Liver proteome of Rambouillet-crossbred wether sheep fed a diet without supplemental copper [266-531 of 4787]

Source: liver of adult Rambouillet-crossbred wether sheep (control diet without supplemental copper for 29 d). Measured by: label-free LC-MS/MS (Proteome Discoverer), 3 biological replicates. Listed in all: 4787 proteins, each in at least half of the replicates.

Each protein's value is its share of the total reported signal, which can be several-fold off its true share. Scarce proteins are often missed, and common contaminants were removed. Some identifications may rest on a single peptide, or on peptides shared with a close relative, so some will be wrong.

Gene	Name	Share (ppm)
JEQ12_013716	Trifunctional enzyme subunit beta, mitochondrial	720
JEQ12_004480	phosphoenolpyruvate carboxykinase (GTP)	710
JEQ12_005592	Aspartate dehydrogenase domain-containing protein	710
LOC101107035	Carbonyl reductase	710
JEQ12_017314	Cytosolic beta-glucosidase	710
JEQ12_000672	ATP synthase subunit b	700
JEQ12_013727	Cytosolic carboxypeptidase-like protein 5	700
JEQ12_000713	Sodium/potassium-transporting ATPase subunit alpha	700
JEQ12_001230	T-complex protein 1 subunit theta	700
BCAP31	B-cell receptor-associated protein	690
ACAT1	Acetyl-CoA acetyltransferase 1	690
JEQ12_014362	IF rod domain-containing protein	690
JEQ12_010475	C4a anaphylatoxin	680
JEQ12_008914	L-gulonolactone oxidase	680
JEQ12_014689	Probable imidazolonepropionase	680
JEQ12_007166	Electron transfer flavoprotein-ubiquinone oxidoreductase	680
JEQ12_011836	Peptidase M20 dimerisation domain-containing protein	680
PSME1	Proteasome activator subunit 1	680
JEQ12_007450	NIPSNAP domain-containing protein	670
JEQ12_006880	hydroxymethylglutaryl-CoA synthase	660
HAAO	3-hydroxyanthranilate 3,4-dioxygenase	660
JEQ12_008619	Dolichyl-diphosphooligosaccharide--protein glycosyltransferase subunit 1	660
JEQ12_002764	IF rod domain-containing protein	650
JEQ12_011133	PDZ domain-containing protein	650
JEQ12_011383	Cathepsin D	650
AK3	GTP:AMP phosphotransferase AK3, mitochondrial	640
JEQ12_007533	Calcineurin-binding protein cabin-1 MEF2-binding domain-containing protein	640
JEQ12_014106	MPN domain-containing protein	640
ATP5PO	ATP synthase subunit O, mitochondrial	640
JEQ12_011296	Pyruvate carboxylase	630
GC	Vitamin D-binding protein	630
JEQ12_003856	Guanidino acid hydrolase, mitochondrial	620
UGP2	UTP--glucose-1-phosphate uridylyltransferase	620
JEQ12_012699	Cytochrome P450 3A	610
W5PSF3	Diazepam binding inhibitor, acyl-CoA binding protein	610
JEQ12_010193	Succinate dehydrogenase [ubiquinone] iron-sulfur subunit, mitochondrial	610
RPS3	40S ribosomal protein S3	610
JEQ12_015690	Staphylococcal nuclease domain-containing protein	600
JEQ12_017457	UDP-glucuronosyltransferase	600
JEQ12_000491	Uricase	600
JEQ12_010445	glutathione transferase	600
JEQ12_012154	Peroxisomal 2,4-dienoyl-CoA reductase [(3E)-enoyl-CoA-producing]	590
JEQ12_007521	Ig-like domain-containing protein	590
LOC101105651	Cytochrome P450	590
JEQ12_008494	Cytochrome b-c1 complex subunit 1, mitochondrial	590
AGL	Glycogen debranching enzyme	590
JEQ12_018283	FAD/NAD(P)-binding domain-containing protein	590
LOC101119640	UDP-glucuronosyltransferase 2A1	580
JEQ12_005808	Bile acyl-CoA synthetase	580
PCYOX1	Prenylcysteine oxidase 1	570
SOD2	Superoxide dismutase	570
AKR1D1	Aldo-keto reductase family 1 member D1	570
JEQ12_004869	Cytochrome c oxidase subunit 4	570
JEQ12_017638	Dihydropteridine reductase	570
CPT2	Carnitine palmitoyltransferase 2	570
C21H11orf54	Chromosome 21 C11orf54 homolog	570
RPS3A	40S ribosomal protein S3a	560
JEQ12_014573	Serine hydroxymethyltransferase	560
JEQ12_012073	L-type lectin-like domain-containing protein	560
JEQ12_000979	Lamin-A	560
JEQ12_008192	Xylulose kinase	550
JEQ12_012997	SAM domain-containing protein	550
JEQ12_004305	NADP-dependent oxidoreductase domain-containing protein	540
DHRS1	Dehydrogenase/reductase 1	540
GSTK1	Glutathione S-transferase kappa	540
LOC101119853	5-beta-cholestane-3-alpha,7-alpha-diol 12-alpha-hydroxylase	530
JEQ12_018677	Sulfotransferase	530
JEQ12_011407	60S acidic ribosomal protein P2	530
JEQ12_008125	Ig-like domain-containing protein	520
JEQ12_008742	Thioredoxin domain-containing protein	520
PAH	phenylalanine 4-monooxygenase	510
JEQ12_004114	ATP synthase subunit gamma	510
JEQ12_011511	Retinol-binding protein	510
SUCLG1	Succinate--CoA ligase	510
JEQ12_016253	Glutaryl-CoA dehydrogenase, mitochondrial	510
JEQ12_019155	Elongation factor 1-delta	500
JEQ12_003731	GDH/6PGL endoplasmic bifunctional protein	500
MPST	Mercaptopyruvate sulfurtransferase	490
JEQ12_005411	Apolipoprotein E	490
JEQ12_020190	Calponin-homology (CH) domain-containing protein	490
TPM2	Tropomyosin 2	490
JEQ12_005056	Carboxylic ester hydrolase	490
SFXN1	Sidoreflexin	490
LOC101116298	Sulfotransferase	480
UGT1A1	UDP-glucuronosyltransferase	480
JEQ12_005384	Metallo-beta-lactamase domain-containing protein	480
JEQ12_012988	Vinculin	480
JEQ12_014255	propionate--CoA ligase	480
JEQ12_008464	Acylamino-acid-releasing enzyme	480
JEQ12_014423	Protein Wnt	480
PKLR	Pyruvate kinase	470
JEQ12_003116	C-type lectin domain-containing protein	470
JEQ12_012408	ABC transporter domain-containing protein	470
JEQ12_014609	EF-hand domain-containing protein	470
JEQ12_013410	60S ribosomal protein L7a	470
JEQ12_011412	Transaldolase	470
JEQ12_011134	Elongation factor 1-gamma	470
DPYD	Dihydropyrimidine dehydrogenase	460
JEQ12_001687	Alpha/beta hydrolase fold-3 domain-containing protein	460
JEQ12_015600	Heterogeneous nuclear ribonucleoproteins A2/B1	460
SPR	Sepiapterin reductase	460
JEQ12_014885	Solute carrier organic anion transporter family member	460
JEQ12_006919	EF-hand domain-containing protein	460
JEQ12_015010	Prohibitin	460
LOC101109214	Cytochrome P450 1A	450
JEQ12_016353	Glucosidase 2 subunit beta	450
JEQ12_016762	Guanidinoacetate N-methyltransferase	450
JEQ12_018225	Glycine cleavage system H protein, mitochondrial	450
JEQ12_007531	glutathione transferase	440
JEQ12_001273	1,4-alpha-glucan branching enzyme	440
JEQ12_007358	60S acidic ribosomal protein P0	440
JEQ12_000182	Adenylyl cyclase-associated protein	440
JEQ12_004602	RRM domain-containing protein	440
LOC101102072	Nucleoside diphosphate kinase	440
JEQ12_020089	40S ribosomal protein S4	440
JEQ12_002706	Enoyl reductase (ER) domain-containing protein	440
JEQ12_016349	Transmembrane protein 205	430
JEQ12_018988	Cation-independent mannose-6-phosphate receptor	430
GNB2L1	Guanine nucleotide-binding protein beta polypeptide 2-like 1	430
HIBCH	3-hydroxyisobutyryl-CoA hydrolase	430
STIP1	Stress induced phosphoprotein 1	430
JEQ12_011548	Phosphoglycerate mutase	420
JEQ12_020033	E1 ubiquitin-activating enzyme	420
PTGR2	Prostaglandin reductase 2	420
LOC101116336	Carboxylic ester hydrolase	420
JEQ12_014901	glutathione transferase	420
JEQ12_012469	Elongation factor Tu	420
JEQ12_007726	Isocitrate dehydrogenase	420
JEQ12_011139	Glycoside hydrolase family 31 N-terminal domain-containing protein	420
FGA	Fibrinogen alpha chain	420
JEQ12_000984	T-complex protein 1 subunit gamma	420
JEQ12_009821	Fibronectin	420
W5Q8Q7	Dolichyl-diphosphooligosaccharide--protein glycosyltransferase subunit 2	420
JEQ12_015735	Caldesmon	410
KHK	Ketohexokinase	410
CFL1	Cofilin 1	410
JEQ12_007862	Cytochrome c oxidase subunit 5A, mitochondrial	410
JEQ12_004473	Uncharacterized protein	410
JEQ12_000959	Farnesyl pyrophosphate synthase	410
JEQ12_013153	ADP/ATP translocase	410
JEQ12_013340	Tubulin beta chain	400
CRYL1	Crystallin lambda 1	400
APMAP	Adipocyte plasma membrane-associated protein	400
ECH1	Enoyl-CoA hydratase 1	400
JEQ12_018474	Dihydrolipoyllysine-residue succinyltransferase component of 2-oxoglutarate dehydrogenase complex, mitochondrial	390
JEQ12_003105	Eukaryotic translation initiation factor 5A	390
JEQ12_014972	Alpha-2-macroglobulin	390
JEQ12_014498	T-complex protein 1 subunit beta	390
NDUFS1	NADH-ubiquinone oxidoreductase 75 kDa subunit, mitochondrial	390
SUOX	sulfite oxidase	390
HNRNPK	Heterogeneous nuclear ribonucleoprotein K	390
SLC25A3	Phosphate carrier protein, mitochondrial	390
JEQ12_019142	Epiplakin	390
JEQ12_005951	Apolipoprotein A-I	390
JEQ12_012369	Myosin-11	390
RPS2	40S ribosomal protein S2	380
JEQ12_001970	2-hydroxyacyl-CoA lyase 1	380
SCCPDH	Saccharopine dehydrogenase (putative)	380
MSN	Moesin	380
JEQ12_002547	Mitochondrial dicarboxylate carrier	380
RPL4	60S ribosomal protein L4	380
JEQ12_009808	60S ribosomal protein L6	370
JEQ12_003927	Glutamine synthetase	370
JEQ12_012378	40S ribosomal protein S15a	370
JEQ12_005301	Small ribosomal subunit protein uS9	370
NMRAL1	NmrA like redox sensor 1	370
JEQ12_000174	Polyadenylate-binding protein	370
LOC114110840	Ribosomal protein L7	370
JEQ12_016755	ATP synthase F1 subunit delta	370
JEQ12_015121	G-protein coupled receptors family 1 profile domain-containing protein	370
MAOB	Amine oxidase	370
HOGA1	4-hydroxy-2-oxoglutarate aldolase, mitochondrial	370
JEQ12_011833	Enoyl reductase (ER) domain-containing protein	360
DPP4	Dipeptidyl peptidase 4	360
JEQ12_017469	Sulfotransferase	360
JEQ12_015152	Large ribosomal subunit protein uL3	360
JEQ12_011110	Triokinase/FMN cyclase	360
JEQ12_012566	Sulfatase-modifying factor enzyme domain-containing protein	350
JEQ12_000920	BIG2 domain-containing protein	350
JEQ12_017589	Estradiol 17-beta-dehydrogenase 11	350
RPSA	40S ribosomal protein SA	350
LOC101114861	Platelet glycoprotein 4-like	350
LOC114109406	Hydroxysteroid 17-beta dehydrogenase 12	350
JEQ12_006527	Mitochondrial carrier homolog 2	350
JEQ12_011628	Arsenite methyltransferase	350
PCBP1	Poly(rC) binding protein 1	350
JEQ12_008123	Ig-like domain-containing protein	350
MRCL3	Myosin regulatory light chain MRCL3	340
TXNDC17	Thioredoxin domain-containing protein 17	340
NDUFA4	NDUFA4 mitochondrial complex associated	340
ISG15	ISG15 ubiquitin like modifier	340
JEQ12_015488	Dihydrolipoyl dehydrogenase	340
JEQ12_010245	40S ribosomal protein S18	340
JEQ12_011283	Dipeptidyl peptidase 3	340
JEQ12_015081	peptidylprolyl isomerase	340
W5PP77	Glyoxalase domain containing 4	340
JEQ12_014069	Xanthine dehydrogenase/oxidase	330
JEQ12_000023	K Homology domain-containing protein	330
JEQ12_005742	40S ribosomal protein S9	330
NDRG2	Protein NDRG2	330
FGG	Fibrinogen gamma chain	330
JEQ12_013827	T-complex protein 1 subunit delta	330
JEQ12_008487	Mitochondrial carnitine/acylcarnitine carrier protein	330
PRDX4	Peroxiredoxin 4	330
JEQ12_012627	14-3-3 domain-containing protein	330
JEQ12_008066	AAA+ ATPase domain-containing protein	330
JEQ12_006706	Isobutyryl-CoA dehydrogenase, mitochondrial	330
JEQ12_015169	Uncharacterized protein	330
JEQ12_004445	Proteasome subunit alpha type	320
TARS1	threonine--tRNA ligase	320
JEQ12_007528	Macrophage migration inhibitory factor	320
LOC101117419	PurE domain-containing protein	320
JEQ12_006673	Glycine N-acyltransferase-like protein	320
JEQ12_001069	Coatomer subunit alpha	320
BBOX1	gamma-butyrobetaine dioxygenase	320
JEQ12_002229	inorganic diphosphatase	320
JEQ12_014575	EGF-like domain-containing protein	320
JEQ12_018984	T-complex protein 1 subunit alpha	320
JEQ12_001513	Alpha-2-HS-glycoprotein	320
LOC101110664	Cytochrome c oxidase subunit 5B, mitochondrial	320
JEQ12_011408	P53-induced death domain-containing protein 1	320
ALB	Albumin	310
JEQ12_016800	small monomeric GTPase	310
COX2	Cytochrome c oxidase subunit 2	310
CCT5	T-complex protein 1 subunit epsilon	310
EBP	3-beta-hydroxysteroid-Delta(8), Delta(7)-isomerase	310
RPS8	40S ribosomal protein S8	310
JEQ12_016129	Tropomyosin alpha-4 chain	310
JEQ12_004908	60S ribosomal protein L13	310
JEQ12_002551	Rho GDP-dissociation inhibitor 1	300
JEQ12_011358	7-dehydrocholesterol reductase	300
JEQ12_009171	Glycine cleavage system P protein	300
JEQ12_019319	Aspartyl/asparaginyl beta-hydroxylase	300
LOC101102231	Histone H2B	300
W5PTS5	CDGSH iron sulfur domain 1	300
JEQ12_009116	Annexin	300
JEQ12_015672	Calcium-dependent secretion activator 2	300
TAGLN2	Transgelin	300
JEQ12_000767	E3 ubiquitin-protein ligase RNF115	300
JEQ12_008015	Serpin domain-containing protein	300
CBS	Cystathionine beta-synthase	300
HYOU1	Hypoxia up-regulated 1	300
JEQ12_014098	T-complex protein 1 subunit eta	290
JEQ12_017530	CBM20 domain-containing protein	290
ERP44	Endoplasmic reticulum protein 44	290
JEQ12_000586	Dihydrolipoamide acetyltransferase component of pyruvate dehydrogenase complex	290
JEQ12_010803	Thioredoxin domain-containing protein	290
JEQ12_008469	Transforming protein RhoA	290
JEQ12_008793	Uncharacterized protein	290
LOC101117015	Ferritin	290
JEQ12_014603	Citrate synthase	290
JEQ12_000764	40S ribosomal protein S11	290
JEQ12_005581	Myosin-14	280
JEQ12_011479	AB hydrolase-1 domain-containing protein	280
JEQ12_007832	Proteasome subunit alpha type-4	280
JEQ12_006155	Dynein heavy chain domain-containing protein 1	280
COL12A1	Collagen type XII alpha 1 chain	280
JEQ12_013685	Vitellogenin domain-containing protein	280
JEQ12_004347	FMN hydroxy acid dehydrogenase domain-containing protein	280
LOC114110327	60S ribosomal protein L12	280
JEQ12_002762	IF rod domain-containing protein	280
NAAA	N-acylethanolamine acid amidase	280
LOC101121538	Cytochrome c oxidase subunit	280
JEQ12_002009	VWFA domain-containing protein	280
RAB3GAP2	RAB3 GTPase activating non-catalytic protein subunit 2	280
LOC114113232	small monomeric GTPase	270